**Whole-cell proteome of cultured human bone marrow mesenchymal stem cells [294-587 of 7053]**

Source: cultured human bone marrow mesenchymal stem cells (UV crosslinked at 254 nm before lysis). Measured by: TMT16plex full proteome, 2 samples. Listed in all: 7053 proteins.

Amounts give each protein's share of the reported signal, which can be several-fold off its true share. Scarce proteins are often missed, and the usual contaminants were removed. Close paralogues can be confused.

294. SSB – Lupus La protein [0.057%]
295. ECPAS – Proteasome-associated protein ECM29 homolog [0.057%]
296. SUCLG2 – Succinate--CoA ligase [GDP-forming] subunit beta, mitochondrial [0.056%]
297. RACK1 – Small ribosomal subunit protein RACK1 [0.056%]
298. RECQL – ATP-dependent DNA helicase Q1 [0.056%]
299. PLS3 – Plastin-3 [0.056%]
300. PARP4 – Protein mono-ADP-ribosyltransferase PARP4 [0.056%]
301. RPL9 – Large ribosomal subunit protein uL6 [0.056%]
302. PSMC3 – 26S proteasome regulatory subunit 6A [0.056%]
303. MCM5 – DNA replication licensing factor MCM5 [0.055%]
304. PYGB – Glycogen phosphorylase, brain form [0.055%]
305. SERPINB6 – Serpin B6 [0.055%]
306. PAPSS2 – Bifunctional 3'-phosphoadenosine 5'-phosphosulfate synthase 2 [0.055%]
307. ABCE1 – ATP-binding cassette sub-family E member 1 [0.055%]
308. ARPC1B – Actin-related protein 2/3 complex subunit 1B [0.055%]
309. PSMD3 – 26S proteasome non-ATPase regulatory subunit 3 [0.055%]
310. RPLP0 – 60S acidic ribosomal protein P0 [0.055%]
311. RPL6 – Large ribosomal subunit protein eL6 [0.055%]
312. DIAPH1 – Protein diaphanous homolog 1 [0.055%]
313. LMAN1 – Protein ERGIC-53 [0.055%]
314. ZYX – Zyxin [0.055%]
315. NSF – Vesicle-fusing ATPase [0.055%]
316. ACTR3 – Actin-related protein 3 [0.055%]
317. GFPT1 – Glutamine--fructose-6-phosphate aminotransferase [isomerizing] 1 [0.055%]
318. THRAP3 – Thyroid hormone receptor-associated protein 3 [0.055%]
319. SF3B2 – Splicing factor 3B subunit 2 [0.054%]
320. CALD1 – Caldesmon [0.054%]
321. LMCD1 – LIM and cysteine-rich domains protein 1 [0.054%]
322. NAA15 – N-alpha-acetyltransferase 15, NatA auxiliary subunit [0.054%]
323. LAMB1 – Laminin subunit beta-1 [0.054%]
324. CORO1C – Coronin-1C [0.054%]
325. EIF3L – Eukaryotic translation initiation factor 3 subunit L [0.054%]
326. NAV1 – Neuron navigator 1 [0.054%]
327. RPL23A – 60S ribosomal protein L23a [0.054%]
328. HMGCS1 – Hydroxymethylglutaryl-CoA synthase, cytoplasmic [0.054%]
329. RPL14 – Large ribosomal subunit protein eL14 [0.054%]
330. SMC4 – Structural maintenance of chromosomes protein 4 [0.053%]
331. HNRNPUL2 – Heterogeneous nuclear ribonucleoprotein U-like protein 2 [0.053%]
332. TOMM70 – Mitochondrial import receptor subunit TOM70 [0.053%]
333. DDX5 – Probable ATP-dependent RNA helicase DDX5 [0.053%]
334. ACO2 – Aconitate hydratase, mitochondrial [0.053%]
335. RPSA – 40S ribosomal protein SA [0.053%]
336. IGF2R – Cation-independent mannose-6-phosphate receptor [0.053%]
337. PSMC5 – 26S proteasome regulatory subunit 8 [0.053%]
338. EIF3H – Eukaryotic translation initiation factor 3 subunit H [0.053%]
339. EIF5B – Eukaryotic translation initiation factor 5B [0.053%]
340. UFL1 – E3 UFM1-protein ligase 1 [0.052%]
341. CBR1 – Carbonyl reductase [NADPH] 1 [0.052%]
342. GBF1 – Golgi-specific brefeldin A-resistance guanine nucleotide exchange factor 1 [0.052%]
343. RRM1 – Ribonucleoside-diphosphate reductase large subunit [0.052%]
344. CAVIN1 – Caveolae-associated protein 1 [0.052%]
345. FERMT2 – Fermitin family homolog 2 [0.052%]
346. SF3B1 – Splicing factor 3B subunit 1 [0.052%]
347. ESYT1 – Extended synaptotagmin-1 [0.052%]
348. TJP1 – Tight junction protein 1 (Zona occludens 1), isoform CRA_a [0.052%]
349. LMNB2 – Lamin B2, isoform CRA_a [0.052%]
350. ASPH – Aspartyl/asparaginyl beta-hydroxylase [0.052%]
351. SRP72 – Signal recognition particle subunit SRP72 [0.052%]
352. RAB3GAP2 – Rab3 GTPase-activating protein non-catalytic subunit [0.051%]
353. COLGALT1 – Procollagen galactosyltransferase 1 [0.051%]
354. DSP – Desmoplakin [0.051%]
355. RPS8 – Small ribosomal subunit protein eS8 [0.051%]
356. ADH5 – Alcohol dehydrogenase class-3 [0.051%]
357. BZW2 – Basic leucine zipper and W2 domain-containing protein 2 [0.051%]
358. ADAR – Double-stranded RNA-specific adenosine deaminase [0.051%]
359. PNP – Purine nucleoside phosphorylase [0.051%]
360. SYNE1 – Nesprin-1 [0.051%]
361. DOCK10 – Dedicator of cytokinesis protein 10 [0.051%]
362. BCAP31 – B-cell receptor-associated protein 31 [0.05%]
363. MYO9B – Unconventional myosin-IXb [0.05%]
364. RPS13 – Small ribosomal subunit protein uS15 [0.05%]
365. IDH1 – Isocitrate dehydrogenase [NADP] cytoplasmic [0.05%]
366. IARS1 – Isoleucine--tRNA ligase, cytoplasmic [0.05%, detected in 1 of 2]
367. PGM3 – Phosphoacetylglucosamine mutase [0.05%]
368. MTREX – Exosome RNA helicase MTR4 [0.05%]
369. NUP93 – Nuclear pore complex protein Nup93 [0.05%]
370. HARS1 – Histidine--tRNA ligase, cytoplasmic [0.05%]
371. GPD2 – Glycerol-3-phosphate dehydrogenase, mitochondrial [0.05%]
372. PSMC4 – 26S proteasome regulatory subunit 6B [0.05%]
373. TPM3 – Tropomyosin alpha-3 chain [0.05%]
374. PGM1 – Phosphoglucomutase-1 [0.05%]
375. RAB7A – Ras-related protein Rab-7a [0.049%]
376. YWHAZ – 14-3-3 protein zeta/delta [0.049%]
377. CALU – Calumenin [0.049%]
378. GPI – Glucose-6-phosphate isomerase [0.049%, detected in 1 of 2]
379. SEPT2 – Septin-2 [0.049%]
380. ARHGAP1 – Rho GTPase-activating protein 1 [0.049%]
381. EMC1 – ER membrane protein complex subunit 1 [0.049%]
382. SMC3 – Structural maintenance of chromosomes protein 3 [0.049%]
383. UBA6 – Ubiquitin-like modifier-activating enzyme 6 [0.049%]
384. CDC37 – Hsp90 co-chaperone Cdc37 [0.049%]
385. DIS3 – Exosome complex exonuclease RRP44 [0.049%]
386. NES – Nestin [0.049%]
387. TP53I3 – Quinone oxidoreductase PIG3 [0.049%]
388. G3BP1 – Ras GTPase-activating protein-binding protein 1 [0.049%]
389. PA2G4 – Proliferation-associated protein 2G4 [0.048%]
390. P4HA2 – Prolyl 4-hydroxylase subunit alpha-2 [0.048%]
391. FH – Fumarate hydratase, mitochondrial [0.048%]
392. SMCHD1 – Structural maintenance of chromosomes flexible hinge domain-containing protein 1 [0.048%]
393. ARPC5 – Actin-related protein 2/3 complex subunit 5 [0.048%]
394. PTPN1 – Tyrosine-protein phosphatase non-receptor type 1 [0.048%]
395. GTF2I – General transcription factor II-I [0.048%]
396. RPS27A – Ubiquitin-ribosomal protein eS31 fusion protein [0.048%]
397. ACSL4 – Long-chain-fatty-acid--CoA ligase 4 [0.048%]
398. RPL8 – Large ribosomal subunit protein uL2 [0.048%]
399. PPFIBP1 – Liprin-beta-1 [0.048%]
400. S100A13 – Protein S100-A13 [0.048%]
401. SARS1 – Serine--tRNA ligase, cytoplasmic [0.048%]
402. TRIM28 – Transcription intermediary factor 1-beta [0.048%]
403. ANXA4 – Annexin A4 [0.048%]
404. MIA3 – Transport and Golgi organization protein 1 homolog [0.048%]
405. SERBP1 – SERPINE1 mRNA-binding protein 1 [0.048%]
406. PSMC6 – 26S protease regulatory subunit 10B [0.048%]
407. TNKS1BP1 – 182 kDa tankyrase-1-binding protein [0.048%]
408. FSCN1 – Fascin [0.047%]
409. IDH3A – Isocitrate dehydrogenase [NAD] subunit alpha, mitochondrial [0.047%]
410. GMPS – GMP synthase [glutamine-hydrolyzing] [0.047%]
411. COPS4 – COP9 signalosome complex subunit 4 [0.047%]
412. IARS – Isoleucine--tRNA ligase, cytoplasmic [0.047%, detected in 1 of 2]
413. PREP – Prolyl endopeptidase [0.047%]
414. TXNRD1 – Thioredoxin reductase 1, cytoplasmic [0.047%]
415. ATP5F1C – ATP synthase F(1) complex subunit gamma, mitochondrial [0.047%]
416. TUFM – Elongation factor Tu, mitochondrial [0.047%]
417. LAP3 – Cytosol aminopeptidase [0.047%]
418. ROCK1 – Rho-associated protein kinase 1 [0.047%]
419. MAGED2 – Melanoma-associated antigen D2 [0.047%]
420. PGAM1 – Phosphoglycerate mutase 1 [0.047%]
421. ALDH7A1 – Alpha-aminoadipic semialdehyde dehydrogenase [0.047%]
422. FUBP1 – Far upstream element-binding protein 1 [0.047%]
423. RPL28 – Large ribosomal subunit protein eL28 [0.047%]
424. PRMT1 – Protein arginine N-methyltransferase 1 [0.047%]
425. HEATR1 – HEAT repeat-containing protein 1 [0.046%]
426. SMC1A – Structural maintenance of chromosomes protein 1A [0.046%]
427. STRAP – Serine-threonine kinase receptor-associated protein [0.046%]
428. SUPT16H – FACT complex subunit SPT16 [0.046%]
429. NANS – N-acetylneuraminate-9-phosphate synthase [0.046%]
430. CPNE3 – Copine-3 [0.046%]
431. PALM2AKAP2 – PALM2-AKAP2 fusion protein [0.046%]
432. ATP5PO – ATP synthase peripheral stalk subunit OSCP, mitochondrial [0.046%]
433. SH3KBP1 – SH3 domain-containing kinase-binding protein 1 [0.046%]
434. CUL1 – Cullin-1 [0.046%]
435. RPL13 – Large ribosomal subunit protein eL13 [0.046%]
436. CSE1L – Exportin-2 [0.046%]
437. DHX15 – ATP-dependent RNA helicase DHX15 [0.046%]
438. TOP2B – DNA topoisomerase 2-beta [0.046%]
439. TPP2 – Tripeptidyl-peptidase 2 [0.046%]
440. CLIP1 – CAP-Gly domain-containing linker protein 1 [0.046%]
441. CS – Citrate synthase [0.046%]
442. EIF3E – Eukaryotic translation initiation factor 3 subunit E [0.046%]
443. ARPC1A – Actin-related protein 2/3 complex subunit 1A [0.046%]
444. VPS35 – Vacuolar protein sorting-associated protein 35 [0.046%]
445. ILK – Integrin-linked protein kinase [0.045%]
446. BICD2 – Protein bicaudal D homolog 2 [0.045%]
447. MAT2A – S-adenosylmethionine synthase isoform type-2 [0.045%]
448. UNC45A – Protein unc-45 homolog A [0.045%]
449. RPS25 – Small ribosomal subunit protein eS25 [0.045%]
450. SACS – Sacsin [0.045%]
451. TMX3 – Protein disulfide-isomerase TMX3 [0.045%]
452. PLOD1 – Procollagen-lysine,2-oxoglutarate 5-dioxygenase 1 [0.045%]
453. SEC23IP – SEC23-interacting protein [0.045%]
454. AP2B1 – AP-2 complex subunit beta [0.045%]
455. MDH1 – Malate dehydrogenase, cytoplasmic [0.045%]
456. LASP1 – LIM and SH3 domain protein 1 [0.045%]
457. OAT – Ornithine aminotransferase, mitochondrial [0.045%]
458. SURF4 – Surfeit locus protein 4 [0.045%]
459. PRDX1 – Peroxiredoxin-1 [0.045%]
460. PUF60 – Poly(U)-binding-splicing factor PUF60 [0.045%]
461. UAP1 – UDP-N-acetylhexosamine pyrophosphorylase [0.045%]
462. RPL11 – Large ribosomal subunit protein uL5 [0.045%]
463. NNMT – Nicotinamide N-methyltransferase [0.044%]
464. PPP2R1A – Serine/threonine-protein phosphatase 2A 65 kDa regulatory subunit A alpha isoform [0.044%]
465. EIF4A3 – Eukaryotic initiation factor 4A-III [0.044%]
466. HSPB1 – Heat shock protein beta-1 [0.044%]
467. CD44 – CD44 antigen [0.044%]
468. EHD1 – EH domain-containing protein 1 [0.044%]
469. TRIP11 – Thyroid receptor-interacting protein 11 [0.044%]
470. PDCD11 – Protein RRP5 homolog [0.044%]
471. CNN2 – Calponin [0.044%]
472. NUDC – Nuclear migration protein nudC [0.044%]
473. TMEM214 – Transmembrane protein 214 [0.044%]
474. CNOT1 – CCR4-NOT transcription complex subunit 1 [0.044%]
475. SF3A1 – Splicing factor 3A subunit 1 [0.044%]
476. FAM120A – Constitutive coactivator of PPAR-gamma-like protein 1 [0.044%]
477. CUL4B – Cullin 4B, isoform CRA_e [0.043%]
478. DPYSL2 – Dihydropyrimidinase-related protein 2 [0.043%]
479. PALLD – Palladin [0.043%]
480. NSUN2 – RNA cytosine C(5)-methyltransferase NSUN2 [0.043%]
481. ZC3HAV1 – Zinc finger CCCH-type antiviral protein 1 [0.043%]
482. TXNDC5 – Thioredoxin domain-containing protein 5 [0.043%]
483. RPA1 – Replication protein A 70 kDa DNA-binding subunit [0.043%]
484. UTP20 – Small subunit processome component 20 homolog [0.043%]
485. CAPG – Macrophage-capping protein [0.043%]
486. NBAS – NBAS subunit of NRZ tethering complex [0.043%]
487. SKIC3 – Superkiller complex protein 3 [0.043%]
488. CD63 – Tetraspanin [0.043%]
489. KHSRP – Far upstream element-binding protein 2 [0.043%]
490. FKBP4 – Peptidyl-prolyl cis-trans isomerase FKBP4 [0.043%]
491. P4HA1 – Prolyl 4-hydroxylase subunit alpha-1 [0.043%]
492. NUP98 – Nuclear pore complex protein Nup98-Nup96 [0.043%]
493. DNM1L – Dynamin-1-like protein [0.043%]
494. CNN3 – Calponin-3 [0.043%]
495. DDX6 – Probable ATP-dependent RNA helicase DDX6 [0.043%]
496. SEC63 – Translocation protein SEC63 homolog [0.043%]
497. POLR2A – DNA-directed RNA polymerase subunit [0.042%]
498. TPM1 – Tropomyosin alpha-1 chain [0.042%]
499. NUP205 – Nuclear pore complex protein Nup205 [0.042%]
500. TRAP1 – Heat shock protein 75 kDa, mitochondrial [0.042%]
501. MAN2A1 – Alpha-mannosidase 2 [0.042%]
502. PHLDB1 – Pleckstrin homology-like domain family B member 1 [0.042%]
503. NRP1 – Neuropilin-1 [0.042%]
504. ARPC4-TTLL3 – Actin-related protein 2/3 complex subunit 4 [0.042%]
505. AP2M1 – AP-2 complex subunit mu [0.042%]
506. AKAP9 – A-kinase anchor protein 9 [0.042%]
507. MTDH – Protein LYRIC [0.042%]
508. ITGAV – Integrin alpha-V [0.042%]
509. DDX17 – Probable ATP-dependent RNA helicase DDX17 [0.042%]
510. NUP153 – Nuclear pore complex protein Nup153 [0.042%]
511. KLC1 – Kinesin light chain 1 [0.042%]
512. ROCK2 – Rho-associated protein kinase 2 [0.042%]
513. LIMA1 – LIM domain and actin-binding protein 1 [0.042%]
514. NDUFS1 – NADH-ubiquinone oxidoreductase 75 kDa subunit, mitochondrial [0.042%]
515. CHD4 – Chromodomain-helicase-DNA-binding protein 4 [0.042%]
516. NEMF – Ribosome quality control complex subunit NEMF [0.042%]
517. AP1M1 – AP-1 complex subunit mu-1 [0.042%]
518. DNAJC13 – DnaJ homolog subfamily C member 13 [0.042%]
519. MCM3 – DNA replication licensing factor MCM3 [0.042%]
520. MPRIP – Myosin phosphatase Rho-interacting protein [0.042%]
521. HECTD1 – E3 ubiquitin-protein ligase HECTD1 [0.041%]
522. RAN – GTP-binding nuclear protein Ran [0.041%]
523. NOLC1 – Nucleolar and coiled-body phosphoprotein 1 [0.041%]
524. EEF1B2 – Elongation factor 1-beta [0.041%]
525. TRIO – Triple functional domain protein [0.041%]
526. FDPS – Farnesyl pyrophosphate synthase [0.041%]
527. MARS1 – Methionine--tRNA ligase, cytoplasmic [0.041%]
528. HGS – Hepatocyte growth factor-regulated tyrosine kinase substrate [0.041%]
529. RDX – Radixin [0.041%]
530. DHX30 – Putative ATP-dependent RNA helicase DHX30 [0.041%]
531. TMPO – Lamina-associated polypeptide 2, isoform alpha [0.041%]
532. ATP6V1A – V-type proton ATPase catalytic subunit A [0.041%]
533. RPL17 – 60S ribosomal protein L17 [0.041%]
534. RBM14 – RNA-binding protein 14 [0.041%]
535. FARSB – Phenylalanine--tRNA ligase beta subunit [0.041%]
536. FUBP3 – Far upstream element-binding protein 3 [0.041%]
537. PLAA – Phospholipase A-2-activating protein [0.041%]
538. UQCRC2 – Cytochrome b-c1 complex subunit 2, mitochondrial [0.041%]
539. MTHFD1L – MTHFD1L protein [0.041%]
540. LRRC59 – Leucine-rich repeat-containing protein 59 [0.041%]
541. NAT10 – RNA cytidine acetyltransferase [0.041%]
542. OLA1 – Obg-like ATPase 1 [0.041%]
543. DBN1 – Drebrin [0.04%]
544. SDHB – Succinate dehydrogenase [ubiquinone] iron-sulfur subunit, mitochondrial [0.04%]
545. KARS1 – Lysine--tRNA ligase [0.04%]
546. NNT – NAD(P) transhydrogenase, mitochondrial [0.04%]
547. SEC22B – Vesicle-trafficking protein SEC22b [0.04%]
548. FTL – Ferritin light chain [0.04%]
549. HNRNPUL1 – Heterogeneous nuclear ribonucleoprotein U-like protein 1 [0.04%]
550. EIF3I – Eukaryotic translation initiation factor 3 subunit I [0.04%]
551. EIF4B – Eukaryotic translation initiation factor 4B [0.04%]
552. GTPBP4 – GTP-binding protein 4 [0.04%]
553. PLOD3 – Multifunctional procollagen lysine hydroxylase and glycosyltransferase LH3 [0.04%]
554. ARHGDIA – Rho GDP-dissociation inhibitor 1 [0.04%]
555. ALDH18A1 – Delta-1-pyrroline-5-carboxylate synthase [0.04%]
556. SUGT1 – Protein SGT1 homolog [0.04%]
557. NLN – Neurolysin, mitochondrial [0.04%]
558. SCP2 – Sterol carrier protein 2 [0.04%]
559. SEPTIN7 – Septin-7 [0.04%]
560. VASP – Vasodilator-stimulated phosphoprotein [0.04%]
561. EIF2A – Eukaryotic translation initiation factor 2A [0.04%]
562. PRRC1 – Protein PRRC1 [0.04%]
563. ATXN2L – Ataxin-2-like protein [0.04%]
564. PUM3 – Pumilio homolog 3 [0.04%]
565. AP3D1 – AP-3 complex subunit delta-1 [0.039%]
566. CTNND1 – Catenin delta-1 [0.039%]
567. PPP1R12A – Protein phosphatase 1 regulatory subunit 12A [0.039%]
568. CRYBG1 – Beta/gamma crystallin domain-containing protein 1 [0.039%]
569. HM13 – Signal peptide peptidase [0.039%]
570. PDS5A – Sister chromatid cohesion protein PDS5 homolog A [0.039%]
571. SPATS2L – SPATS2-like protein [0.039%]
572. OXCT1 – Succinyl-CoA:3-ketoacid coenzyme A transferase 1, mitochondrial [0.039%]
573. CDC5L – Cell division cycle 5-like protein [0.039%]
574. SDHA – Succinate dehydrogenase [ubiquinone] flavoprotein subunit, mitochondrial [0.039%]
575. PTPN23 – Tyrosine-protein phosphatase non-receptor type 23 [0.039%]
576. PAICS – Multifunctional protein ADE2 [0.039%]
577. CPNE1 – Copine-1 [0.039%]
578. XPNPEP1 – Xaa-Pro aminopeptidase 1 [0.039%]
579. AHCY – Adenosylhomocysteinase [0.039%]
580. SPAG9 – C-Jun-amino-terminal kinase-interacting protein 4 [0.039%]
581. SLK – STE20-like serine/threonine-protein kinase [0.039%]
582. SEC23A – Protein transport protein Sec23A [0.038%]
583. DNAJC7 – DnaJ homolog subfamily C member 7 [0.038%]
584. EIF2AK4 – eIF-2-alpha kinase GCN2 [0.038%]
585. TPD52L2 – Tumor protein D54 [0.038%]
586. TCOF1 – Treacle protein [0.038%]
587. SRRT – Serrate RNA effector molecule homolog [0.038%]